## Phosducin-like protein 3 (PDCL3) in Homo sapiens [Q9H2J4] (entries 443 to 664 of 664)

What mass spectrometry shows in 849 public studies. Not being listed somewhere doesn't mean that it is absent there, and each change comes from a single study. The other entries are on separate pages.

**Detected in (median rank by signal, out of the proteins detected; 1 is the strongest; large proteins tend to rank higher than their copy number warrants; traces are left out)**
- trophoblast stem cells — rank 3100 of 5200 (2 studies, 2500 to 3700)
- VL-17A cells — rank 3300 of 6100 (1 study)
- dermal fibroblasts — rank 3300 of 5800 (6 studies, 2300 to 3400)
- DKFZ-BT66 cells — rank 3200 of 5700 (1 study)
- lung tumor — rank 3500 of 6600 (3 studies, 3200 to 4800)
- stem cell-derived cardiomyocyte aggregates — rank 2700 of 4000 (1 study)
- synovial fibroblasts — rank 3300 of 6000 (1 study)
- transplanted colon organoids — rank 3000 of 4700 (1 study)
- cortical organoids — rank 3200 of 5400 (2 studies, 2300 to 4100)
- pancreatic tumor — rank 3900 of 8200 (2 studies, 3900 to 4000)
- Ishikawa cells — rank 3600 of 6800 (1 study)
- tumor — rank 3500 of 6200 (1 study)
- gingival fibroblasts (Homo sapiens with Human alphaherpesvirus 1) — rank 3200 of 5200 (1 study)
- HCC1937 cells — rank 2800 of 4100 (1 study)
- melanoma — rank 3800 of 7400 (2 studies, 2600 to 5000)
- Huh7 cells (Homo sapiens with SARS coronavirus) — rank 3500 of 6500 (1 study)
- LS180 cells — rank 4600 of 11000 (1 study)
- adrenal gland — rank 3300 of 5600 (2 studies, 2500 to 4200)
- BE(2)-C cells — rank 3800 of 7400 (1 study)
- metastatic pancreatic ductal adenocarcinoma tumor — rank 3700 of 7000 (1 study)
- MEG-01 cells — rank 3800 of 7300 (2 studies, 3500 to 4100)
- LM2 cells — rank 3800 of 7400 (1 study)
- ARPE-19 cells — rank 3600 of 6600 (2 studies, 3100 to 4200)
- embryoid bodies — rank 3800 of 7200 (1 study)
- myocardium — rank 3500 of 6000 (1 study)
- pericytes (Homo sapiens with Severe acute respiratory syndrome coronavirus 2) — rank 3600 of 6500 (1 study)
- pericytes (Homo sapiens with Human immunodeficiency virus 1 with Severe acute respiratory syndrome coronavirus 2) — rank 3700 of 6500 (1 study)
- soleus muscle — rank 3100 of 4700 (2 studies, 2400 to 3800)
- kidney tubulointerstitium — rank 3800 of 6800 (1 study)
- OV231 cells — rank 3900 of 7200 (1 study)
- lung adenocarcinoma cells — rank 3900 of 7100 (2 studies, 3300 to 4500)
- aortic smooth muscle cells — rank 3400 of 5300 (1 study)
- granulosa cells — rank 3500 of 5700 (1 study)
- HLE-B3 cells — rank 3200 of 4600 (1 study)
- colon mucosa — rank 3300 of 4900 (1 study)
- liver sinusoidal endothelial cells — rank 3900 of 6800 (1 study)
- jejunal mucosa — rank 3900 of 6400 (1 study)
- liver metastasis — rank 4100 of 7000 (1 study)
- foreskin fibroblasts — rank 4100 of 7200 (1 study)
- CD4+CCR6+ T cells — rank 3400 of 5000 (1 study)
- interventricular septum — rank 3600 of 5400 (1 study)
- iPSC-derived retinal pigment epithelium — rank 4300 of 7600 (1 study)
- peripheral blood leukemia cells — rank 3700 of 5600 (3 studies, 3500 to 3800)
- peripheral blood AML blasts — rank 3800 of 5500 (1 study)
- right atrium — rank 3700 of 5300 (1 study)
- stem cell-derived cerebral organoids — rank 3800 of 5600 (1 study)
- pericytes — rank 4100 of 6500 (1 study)
- synovial membrane — rank 4300 of 7000 (1 study)
- SW1990 cells — rank 4300 of 7000 (1 study)
- fibroblasts (Homo sapiens with Human betaherpesvirus 5) — rank 4300 of 6900 (1 study)
- HCCLM3 cells — rank 4000 of 5800 (1 study)
- PSN1 cells — rank 5000 of 8900 (1 study)
- cerebral cortex — rank 4100 of 6100 (2 studies, 3600 to 4600)
- mammary xenograft tumor (Homo sapiens with Mus musculus) — rank 4800 of 8100 (1 study)
- articular chondrocytes — rank 4600 of 7200 (1 study)
- TEX cells — rank 4400 of 6800 (1 study)
- hippocampal graft (Homo sapiens with Mus musculus) — rank 4800 of 7600 (1 study)
- pancreas — rank 4400 of 6400 (1 study)
- pancreatic neuroendocrine neoplasm — rank 4700 of 7000 (1 study)
- white matter — rank 4800 of 6900 (1 study)
- MD55A3 cells — rank 5100 of 7700 (1 study)
- valve interstitial cells — rank 5100 of 7600 (1 study)
- JJN-3 cells — rank 5500 of 8400 (1 study)
- NCI-H929 cells — rank 5900 of 8500 (1 study)
- D283 Med cells — rank 6400 of 9600 (1 study)

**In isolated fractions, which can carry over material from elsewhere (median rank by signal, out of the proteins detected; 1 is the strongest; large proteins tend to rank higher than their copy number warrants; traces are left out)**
- HEK293F cells, cytosol — rank 520 of 2900 (1 study)
- HEK293T cells, microsomes — rank 800 of 6400 (1 study)
- HEK293F cells, cytoplasm — rank 1200 of 5700 (1 study)
- fibroblasts, cytosol (Homo sapiens with Murine respirovirus) — rank 1400 of 5900 (1 study)
- fibroblasts, cytosol — rank 1500 of 6100 (1 study)
- HEK293 cells, soluble fraction — rank 1200 of 4200 (1 study)
- IMR-90 cells, soluble fraction — rank 1700 of 7100 (1 study)
- naive pluripotent stem cells, chromatin — rank 1600 of 5600 (1 study)

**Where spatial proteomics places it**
- cytosol — NCI-H1975 cells, NCI-H2009 cells, U2OS cells, iNeurons
- proteasome — iPSC-CMs, A549 cells

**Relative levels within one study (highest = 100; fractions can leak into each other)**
- induced pluripotent stem cells 100, RKO cells 93, HT-29 cells 54
- NB4 cells 100, THP-1 cells 84, U-937 cells 84, KG-1 cells 80, down to ML-2 cells 39
- SK-MEL-1 cells 100, SH-4 cells 96, G-361 cells 96, SK-MEL-3 cells 78, down to A375 cells 47
- COR-L24 cells 100, TT cells 44, SU.86.86 cells 33, KYSE-270 cells 32
- NCI-H2030 cells 100, Jurkat cells 88, MCF7 cells 86, LPS141 cells 64, down to K562 cells 46
- MIA PaCa-2 cells 100, PANC-1 cells 70, HPAC cells 62, AsPC-1 cells 42, down to SW1990 cells 21
- NCI-H23 cells culture medium 100, NCI-H1437 cells culture medium 50, NCI-H1975 cells culture medium 37
- JHOC-5 cells 100, ES-2 cells 80, NIH:OVCAR-3 cells 67, KURAMOCHI cells 65, down to A2780 cells 30
- fractions of neural stem cells: cytosol 100, whole 86, nucleus 36
- fractions of HEK293T cells: microsomes 100, whole 96, REEP5-positive ER membrane vesicles 57
- fractions of MDA-MB-231 cells: large extracellular vesicles 100, blebbisomes 25, motile vesicles 23, small extracellular vesicles 21

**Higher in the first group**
- NS1 G184R vs NS1 G184 virus (dsRNA-binding mutant, F103/M106 background), in human A549 cells: 1.5-fold (n=6)
- EBV infection (2 days) vs uninfected, in primary B cells isolated from human peripheral blood and cultured: 1.8-fold (n=3)
- EBV infection (4 days) vs uninfected, in primary B cells isolated from human peripheral blood and cultured: 1.6-fold (n=3)
- EBV infection (7 days) vs uninfected, in primary B cells isolated from human peripheral blood and cultured: 1.5-fold (n=3)
- triple-negative breast tumor vs matched adjacent non-tumor tissue, in surgically resected breast tissue from patients with triple-negative breast cancer: 1.5-fold (n=9)
- SARS-CoV-2 infection (24 h) vs mock, in human Calu-3 cells: 1.5-fold (n=3)
- STBD1 siRNA knockdown vs control siRNA, in human clear cell renal cell carcinoma (ccRCC) cell line cells: 1.5-fold (n=3)
- 24 h after BCR stimulation vs before stimulation, in primary chronic lymphocytic leukemia B cells from peripheral blood of patients, cultured ex vivo: 2.9-fold (n=6)
- 48 h after BCR stimulation vs before stimulation, in primary chronic lymphocytic leukemia B cells from peripheral blood of patients, cultured ex vivo: 2.5-fold (n=6)
- 96 h after BCR stimulation vs before stimulation, in primary chronic lymphocytic leukemia B cells from peripheral blood of patients, cultured ex vivo: 2.4-fold (n=6)
- primary colorectal carcinoma vs normal adjacent mucosa, in colon tissue of patients with metastatic colorectal cancer: 2-fold (n=4)
- chronic heat stress 39 °C for 4 days vs 37 °C, Hsp90α knockout, in human HEK293T cells: 1.6-fold (n=3)
- MG132 vs DMSO in cysteine-free medium, in human HEK293T cells: 1.7-fold (n=4)
- HNF4A DNA-binding domain deletion vs wild type, at day 9, in hepatic progenitor cells (day 9 of differentiation) derived from human embryonic stem cells: 1.5-fold (n=4)
- HNF4A DNA-binding domain deletion vs wild type, at day 16, in immature hepatocytes (day 16 of differentiation) derived from human embryonic stem cells: 1.5-fold (n=4)
- sodium butyrate plus IL-5 (5 days) vs undifferentiated, in human HL-60 clone 15 cells: 1.6-fold (n=4)
- pitavastatin plus GGPP vs pitavastatin alone, in BRAF-inhibitor resistant cells, in human K029A melanoma cells: 1.3-fold (n=3)
- hepatocellular carcinoma tumor vs matched adjacent non-tumor tissue, in liver tissue of hepatocellular carcinoma patients: 1.9-fold (n=8)
- MALAT1 knockdown vs negative control, in human LM3 hepatocellular carcinoma cells: 1.8-fold (n=3)
- classical Hodgkin lymphoma cells vs germinal centre B cells, in laser-microdissected cells from FFPE lymph node tissue of a patient with composite lymphoma: 2.3-fold (n=4, technical repeats)
- stimulation (anti-CD3/CD28, IL-12, IL-18, 18 h) vs IL-2 only, in IL-2 expanded human MAIT cells isolated from blood and cultured: 1.6-fold (n=4)
- MDA-MB-231 triple-negative breast cancer cells vs non-tumorigenic MCF-10A cells, in human MDA-MB-231 breast cancer cells vs human MCF-10A breast epithelial cells: 1.7-fold (n=9)
- day 10 vs day 1 of differentiation, without IGF1, in primary human myotubes differentiated in culture from skeletal muscle myoblasts in serum-free medium: 1.5-fold (n=4)
- 12 h after enzymatic dissociation vs undissociated monolayer, in human induced pluripotent stem cell-derived retinal pigment epithelium monolayers: 1.3-fold (n=3)
- 48 h after enzymatic dissociation vs undissociated monolayer, in human induced pluripotent stem cell-derived retinal pigment epithelium monolayers: 1.4-fold (n=3)
- 10-fold excess cysteine vs complete medium (24 h), in human SKBR3 cells: 1.6-fold (n=3)
- 500 nM decitabine vs untreated, in human SKOV3-IP1 ovarian cancer cells: 1.5-fold (n=3)
- 40 nM bis-HTE-dd-cGAMP for 18 h vs untreated, in human THP-1 monocytic cells: 1.9-fold (n=4)

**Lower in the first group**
- 6 Gy irradiation (48 h) vs untreated, in PBRM1 knockout cells, in human 1BR3-hTERT immortalized fibroblasts: 1.8-fold (n=2)
- gefitinib (48 h) vs untreated, both with control siRNA, in human A431 epidermoid carcinoma cells: 1.4-fold (n=3)
- tazemetostat vs DMSO, wild-type HIV-1 infection, in human CD4+ T cells infected in vitro with wild-type HIV-1: 1.9-fold (n=6)
- doxycycline-induced EWSR1-FLI1 knockdown vs untreated, in human CHLA-10 Ewing sarcoma cells with doxycycline-inducible EWSR1-FLI1 shRNA: 1.6-fold (n=3)
- cortical organoids (IDMA medium) vs undifferentiated iPSCs, in 10-week cortical organoids differentiated from human induced pluripotent stem cells vs human induced pluripotent stem cells (UCLiOO017-A-1 line): 4.4-fold (n=3)
- cortical organoids (BrainPhys medium) vs undifferentiated iPSCs, in 10-week cortical organoids differentiated from human induced pluripotent stem cells vs human induced pluripotent stem cells (UCLiOO017-A-1 line): 12-fold (n=3)
- 14 days of differentiation (PBS) vs undifferentiated, in human neural stem cells differentiated in culture for 14 days vs human neural stem cells in culture: 1.8-fold (n=3)
- 30 days of differentiation vs undifferentiated stem cells, in human neocortex-derived neuroepithelial stem cell cultures: 5.6-fold (n=3)
- 60 days of differentiation vs undifferentiated stem cells, in human neocortex-derived neuroepithelial stem cell cultures: 8.3-fold (n=3)
- 90 days of differentiation vs undifferentiated stem cells, in human neocortex-derived neuroepithelial stem cell cultures: 6.3-fold (n=3)
- 120 days of differentiation vs undifferentiated stem cells, in human neocortex-derived neuroepithelial stem cell cultures: 6.5-fold (n=2)
- embryoid body differentiation vs undifferentiated stem cells, in embryoid bodies differentiated from human HS980 embryonic stem cells vs human HS980 embryonic stem cells: 1.5-fold (n=3)
- orthochromatic stage vs polychromatophilic stage, in FACS-sorted erythroid cells from in vitro differentiation of human CD34+ hematopoietic stem and progenitor cells: 1.6-fold (n=4)
- Barrett's esophagus vs normal esophagus, in esophageal biopsies from humans: 2-fold (n=5)
- doxycycline-induced EWSR1-FLI1 knockdown vs untreated, in human EW-22 Ewing sarcoma cells with doxycycline-inducible EWSR1-FLI1 shRNA: 1.5-fold (n=3)
- 10 uM niclosamide vs DMSO, in human foreskin fibroblasts (HFF): 2.1-fold (n=3, technical repeats)
- NAA35 knockout vs wild type, in human HAP1 cells: 5.1-fold (n=4)
- BRG1 knockout after 8 months vs early time point, in human HCT116 colorectal cancer cells: 1.5-fold (n=2)
- MRPS27 knockout vs wild type, in human HEK293 cells: 2-fold (n=4)
- cPDS vs untreated, in human HEK293T cells: 1.7-fold (n=5)
- LYSET knockout vs wild type, in lysosomes purified from human HEK293T cells: 4.6-fold (n=3)
- day 20 of HC3X differentiation vs day 0 undifferentiated, in human induced pluripotent stem cells undergoing hepatogenic differentiation: 2.3-fold (n=4)
- simvastatin (25 µM, 48 h) vs vehicle control, in human HepG2 cells: 2-fold (n=3, technical repeats)
- narciclasine (24 h) vs DMSO, in human HMC3 microglial cells: 1.6-fold (n=3)
- ionizing radiation-induced senescence vs proliferating cells, in human hTERT RPE-1 retinal pigment epithelial cells: 1.9-fold (n=4)
- serum starvation (0.01% FBS, 1 day) vs complete medium, in proliferative early-passage human IMR90 lung fibroblasts: 1.6-fold (n=3)
- induced hepatocytes vs iPSCs, both control, in induced hepatocytes differentiated from human iPSCs in culture vs human induced pluripotent stem cells: 2.3-fold (n=5)
- Ngn2-induced neurons (18 days) vs hiPSCs, in human hiPSC-derived Ngn2-induced neurons vs human hiPSCs: 3.9-fold (n=2)
- day 4 vs day 0 of neuronal differentiation, in H9 human embryonic stem cells differentiating into induced neurons by NGN2 induction: 1.5-fold (n=2)
- day 6 vs day 0 of neuronal differentiation, in H9 human embryonic stem cells differentiating into induced neurons by NGN2 induction: 1.4-fold (n=2)
- 9 days of differentiation vs undifferentiated iPSCs, in human iPSC-derived NGN2-induced glial-free excitatory neurons (igNeurons) differentiated from iPSCs: 2.6-fold (n=3)
- day 15 vs day 9 of differentiation, in human iPSC-derived NGN2-induced glial-free excitatory neurons (igNeurons) differentiated from iPSCs: 1.7-fold (n=3)
- day 40 neurons vs undifferentiated iPSCs, in human iPSC-derived NGN2-induced glial-free excitatory neurons (igNeurons) differentiated from iPSCs: 5.2-fold (n=3)
- day 7 of neuronal induction vs undifferentiated iPSCs, in human iPSC-derived cells carrying doxycycline-inducible NGN2, cultured feeder-free: 1.6-fold (n=3)
- day 14 of neuronal induction vs undifferentiated iPSCs, in human iPSC-derived cells carrying doxycycline-inducible NGN2, cultured feeder-free: 2.4-fold (n=3)
- day 17 of differentiation vs day 0, in human induced pluripotent stem cells differentiated into keratinocytes in culture: 1.6-fold (n=5)
- day 7 of neuronal differentiation vs undifferentiated iPSCs, in human KOLF2.1J iPSCs differentiated into neurons in culture: 1.7-fold (n=5)
- day 10 of neuronal differentiation vs undifferentiated iPSCs, in human KOLF2.1J iPSCs differentiated into neurons in culture: 1.9-fold (n=5)
- day 14 of neuronal differentiation vs undifferentiated iPSCs, in human KOLF2.1J iPSCs differentiated into neurons in culture: 2-fold (n=5)
- day 21 of neuronal differentiation vs undifferentiated iPSCs, in human KOLF2.1J iPSCs differentiated into neurons in culture: 2.1-fold (n=5)
- day 28 of neuronal differentiation vs undifferentiated iPSCs, in human KOLF2.1J iPSCs differentiated into neurons in culture: 2.5-fold (n=5)
- day 5 vs day 0 of doxycycline-induced NGN3 differentiation, in human NGN3-inducible iPSC-derived neurons (NGN3m line) differentiated in culture: 1.8-fold (n=3)
- day 7 of differentiation vs day 0 iPSCs, in human Ff-I01 iPSCs differentiated into hepatocyte-like cells in 2D culture: 1.7-fold (n=3)
- day 9 of differentiation vs day 0 iPSCs, in human Ff-I01 iPSCs differentiated into hepatocyte-like cells in 2D culture: 2-fold (n=3)
- day 11 of differentiation vs day 0 iPSCs, in human Ff-I01 iPSCs differentiated into hepatocyte-like cells in 2D culture: 2.9-fold (n=3)
- day 13 of differentiation vs day 0 iPSCs, in human Ff-I01 iPSCs differentiated into hepatocyte-like cells in 2D culture: 3.1-fold (n=3); this study has 2 more such comparisons
- PMA vs untreated, in SNORD91A-inactivated cells, in human K562 cells with SNORD91A gene inactivated: 1.7-fold (n=4)
- differentiation day 1 (24 h) vs proliferating myoblasts (day -1), in immortalized human KM155C25 skeletal muscle satellite cells: 1.4-fold (n=3)
- day 15 of differentiation vs day 0, wild type, in human LUHMES cells differentiated towards neurons in culture: 2.5-fold (n=3)
- 3T3-L1A-derived extracellular vesicles (2 µg/ml, 48 h) vs untreated, in human MCF-7 breast cancer cells: 1.5-fold (n=9)
- palbociclib (7 days) vs DMSO, in serum-containing medium, in human MDA-MB-231 breast cancer cells: 2-fold (n=2)
- palbociclib (7 days) vs DMSO, serum-free medium for the last 24 h, in human MDA-MB-231 breast cancer cells: 1.5-fold (n=3)
- WEHI-092 (10 µM, 24 h) vs DMSO, in human MDA-MB-231 breast cancer cells: 1.5-fold (n=5)
- WEHI-092 (10 µM, 24 h) vs DMSO, in human MDA-MB-231 breast cancer cells: 1.6-fold (n=4)
- WEHI-092 (24 h) vs DMSO, in human MDA-MB-231 breast cancer cells: 1.5-fold (n=5)
- Plasmax vs DMEM culture medium, in human MDA-MB-231BR breast cancer cells: 2.3-fold (n=3)
- dexamethasone plus spironolactone 10 µM vs solvent control, in human MM1.S multiple myeloma cells: 2.2-fold (n=4)
- dexamethasone plus spironolactone 10 µM vs dexamethasone alone, in human MM1.S multiple myeloma cells: 1.5-fold (n=4)
- 100 nM crenolanib vs DMSO control, in human MOLM-14 acute myeloid leukemia cells: 1.4-fold (n=3)
- crenolanib plus HPI-1 combination vs DMSO control, in human MOLM-14 acute myeloid leukemia cells: 1.3-fold (n=3)
- CAF-induced MDSC vs immature dendritic cells, in monocyte-derived myeloid cells from healthy human blood donors: 2-fold (n=3)
- ALKAL2 with lorlatinib vs ALKAL2 alone, 24 h, in human NB1 neuroblastoma cells: 1.4-fold (n=2)
- day 21 neural stem cells vs day 0 iPSCs, in 3D neural stem cell spheroids derived from human SBAD2 iPSCs by neural induction vs human SBAD2 induced pluripotent stem cells: 1.6-fold (n=5)
- BCL2 inhibitor (72 h) vs DMSO, in human high-grade serous ovarian cancer cells: 2-fold (n=3)
- MEK inhibitor (72 h) vs DMSO, in human high-grade serous ovarian cancer cells: 1.6-fold (n=3)
- 500 nM brequinar (7 days) vs DMSO, in human PaTu-8902 pancreatic cancer cells: 1.4-fold (n=3)
- day 3 vs day 0 of neuronal induction, 2D culture, in human ReNcell neural stem cells differentiated into neurons: 2-fold (n=2)
- day 8 vs day 0 of neuronal induction, 2D culture, in human ReNcell neural stem cells differentiated into neurons: 2.1-fold (n=2)
- day 18 vs day 0 of neuronal induction, 2D culture, in human ReNcell neural stem cells differentiated into neurons: 2-fold (n=2)
- day 3 vs day 0 of neuronal induction, 3D culture, in human ReNcell neural stem cells differentiated into neurons: 1.7-fold (n=2); this study has 2 more such comparisons
- palbociclib 6 days vs 2 days, in human RPE1 cells arrested in G1 with palbociclib: 1.4-fold (n=3)
- 10 µM TBBPS vs DMSO (4 days), in in vitro differentiated human SGBS adipocytes: 1.6-fold (n=4)
- retinoic acid (7 days) vs vehicle, in human SH-SY5Y neuroblastoma cells: quantified only in vehicle 7 d (n=3)
- differentiated vs undifferentiated, wild type, in human SH-SY5Y neuroblastoma cells: 1.7-fold (n=3)
- retinoic acid in 10% FBS for 6 days vs undifferentiated, in human SH-SY5Y neuroblastoma cells: 1.7-fold (n=3)
- retinoic acid then retinoic acid plus TPA in 10% FBS for 6 days vs undifferentiated, in human SH-SY5Y neuroblastoma cells: 1.6-fold (n=3)
- differentiation for 10 days vs undifferentiated, wild type, in human SH-SY5Y neuroblastoma cells: 1.6-fold (n=3)
- FB23-2 (8 µM, 24 h) vs DMSO, in patient-derived SU-DIPGXIII diffuse midline glioma cells: 1.6-fold (n=3)
- oxaliplatin vs untreated, both with OGT knockdown, in human SW620 colorectal cancer cells: 5-fold (n=3)
- 20 nm ammonium gold nanoparticles (15 µg/mL, 24 h) vs untreated, in undifferentiated human THP-1 monocytic cells: 2.4-fold (n=3)
- 2% DMSO vs N2B27 medium without DMSO, in human naive pluripotent stem cells differentiated in 2D culture toward trophectoderm: 2.3-fold
- prostratin vs untreated, in human U937 promonocytic cells: 1.3-fold (n=3)
- DON vs untreated, in human U937 promonocytic cells: 1.3-fold (n=3)
- DON plus prostratin vs untreated, in human U937 promonocytic cells: 1.4-fold (n=3)

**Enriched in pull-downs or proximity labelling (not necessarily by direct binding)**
- BioID2-RPA3 pull-down vs parental cells without bait, untreated, in streptavidin pull-downs of biotinylated proteins from human HEK293 Flp-In T-REx cells: quantified only in RPA3 untreated (n=3)
- HA-miniTurboID-DPP9 pull-down vs DPP9 knockout cells without bait, in streptavidin pull-downs of biotinylated proteins from human HEK293 DPP9 knockout Flp-In T-REx cells: quantified only in mTB-DPP9 bait (n=3)
- anti-CCT3 IP vs mock IgG IP, cytoplasmic fraction, in pull-downs from the cytoplasmic fraction of DSP-crosslinked human HEK293-F cells: quantified only in cytoplasm CCT3 (n=4)
- anti-CCT3 IP vs mock IgG IP, nuclear fraction, in pull-downs from the nuclear fraction of DSP-crosslinked human HEK293-F cells: quantified only in nucleus CCT3 (n=4)
- nucleosome pull-down vs empty beads, in streptavidin-bead pull-downs from human HEK293T cell lysate: quantified only in nucleosome (n=3)
- chromatosome (unmodified H1.2) pull-down vs empty beads, in streptavidin-bead pull-downs from human HEK293T cell lysate: quantified only in chromatosome unmodified (n=3)
- HBc-HA pull-down vs empty vector control pull-down, in anti-HA pull-downs from human HepG2-NTCP cells transfected with empty vector or HA-tagged hepatitis B virus core protein: quantified only in HBc-HA (n=3)
- AATF pull-down vs normal IgG control, in anti-AATF immunoprecipitates from human KMS-27 multiple myeloma cells vs anti-IgG immunoprecipitates from human KMS-27 multiple myeloma cells: quantified only in AATF IP (n=4)

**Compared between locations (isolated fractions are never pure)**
- anion exchange early peak vs protein extract, in guanidine-HCl extracts of thoracic aortic aneurysm tissue from patients: quantified only in AEX early peak (n=3)
- anion exchange late peak vs early peak, in guanidine-HCl extracts of thoracic aortic aneurysm tissue from patients: 16-fold lower (n=3)
- nucleus vs cytosol, resting cells, in Homo sapiens CD4+ T cells: 6.9-fold lower (n=3)
- membrane/organelle fraction vs cytosol, resting cells, in Homo sapiens CD4+ T cells: 3.5-fold lower (n=3)
- HCT116 vs HCT15 cells, both with BSA vehicle, in Homo sapiens: 1.6-fold higher (n=6)
- nuclear fraction vs cytoplasmic fraction, in Homo sapiens HEK293F cells: quantified only in cytoplasm input (n=4)
- HT-29 cells vs iPSCs, in Homo sapiens: 1.8-fold lower (n=3)
- MCF-7 vs HEK293 cells, in Homo sapiens: 1.6-fold lower (n=3)
- nucleus vs whole cell input, in human neural stem cells: 2.1-fold lower (n=4)
- nucleus vs cytosol, in human neural stem cells: 2.8-fold lower (n=4)
- hSYN1::dTomato+ neurons vs SOX2::EGFP+ progenitors at day 40, in Homo sapiens: 1.8-fold lower (n=3)
- PC3 vs 22RV1 cells, both vehicle controls in full medium, in Homo sapiens: 1.9-fold lower (n=2)
- fibroblast-like synoviocytes vs mesenchymal stromal cells, in Homo sapiens: 1.9-fold lower (n=5)

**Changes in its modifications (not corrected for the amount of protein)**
- K145 acetylation (Q9H2J4): HDAC3 knockout with catalytically inactive HDAC3 vs wild type, in human HAP1 cells: 1.5-fold lower (n=3)
- S234 and/or S236 phosphorylation (Q9H2J4): okadaic acid vs untreated, in human retinal pigment epithelial cells: 1.5-fold lower (n=3)
- S43 phosphorylation (Q9H2J4): okadaic acid vs untreated, in human retinal pigment epithelial cells: 4.5-fold higher (n=3)